Mus musculus Spata33, Spermatogenesis-associated protein 33 [Q8C624]

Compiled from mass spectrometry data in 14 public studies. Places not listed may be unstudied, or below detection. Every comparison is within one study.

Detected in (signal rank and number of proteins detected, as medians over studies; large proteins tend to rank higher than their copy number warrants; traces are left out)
sperm [no. 920 of 4200 (3 studies, 460 to 1900)]
round spermatids [no. 1200 of 6100 (2 studies, 860 to 1500)]
testis [no. 1600 of 5500 (8 studies, middle half 1200 to 3500)]

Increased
round spermatids vs late diplotene spermatocytes, in sorted male germ cells from mouse testis: 1.6× (n=3)

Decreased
Mov10l1 conditional knockout vs littermate control, in testes of adult mice: 2.1× (n=5)
NHWD870 (4 mg/kg, 3 weeks) vs untreated, in testis of six-week-old male C57 mice: 1.8× (n=3)